## Drosophila melanogaster CG10638 (Uncharacterized protein, isoform A)

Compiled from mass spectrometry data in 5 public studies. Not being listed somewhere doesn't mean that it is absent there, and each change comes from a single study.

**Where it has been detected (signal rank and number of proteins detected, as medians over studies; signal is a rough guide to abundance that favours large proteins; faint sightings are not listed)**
S2R+ cells — rank 120 of 4200 (1 study)
head — rank 1100 of 5300 (1 study)
whole body — rank 840 of 3100 (1 study)
midgut — rank 820 of 2400 (1 study)
male accessory gland — rank 1000 of 1600 (1 study)

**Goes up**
Virilizer knockdown vs lacZ control knockdown [Drosophila S2R+ cells]: 1.7-fold (n=4)